Bos taurus CRK – Adapter molecule crk

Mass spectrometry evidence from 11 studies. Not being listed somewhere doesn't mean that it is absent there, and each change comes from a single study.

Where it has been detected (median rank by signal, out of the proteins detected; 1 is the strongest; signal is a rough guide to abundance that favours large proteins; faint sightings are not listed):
  kidney — rank 1000 of 5200 (1 study)
  submandibular gland — rank 860 of 3100 (1 study)
  MDBK cells — rank 910 of 3100 (1 study)
  MDBK cells (Bos taurus with Caprine alphaherpesvirus 1) — rank 910 of 3100 (1 study)
  rumen epithelium — rank 980 of 3000 (1 study)
  corpus luteum — rank 880 of 1700 (1 study)
  anterior pituitary — rank 1400 of 3800 (1 study)
  arcuate nucleus — rank 1500 of 4300 (1 study)
  blastocyst — rank 1600 of 2300 (1 study)
  granulosa cells — rank 2100 of 4100 (1 study)
  myoblasts — rank 2300 of 4800 (1 study)
  testis — rank 2400 of 4400 (1 study)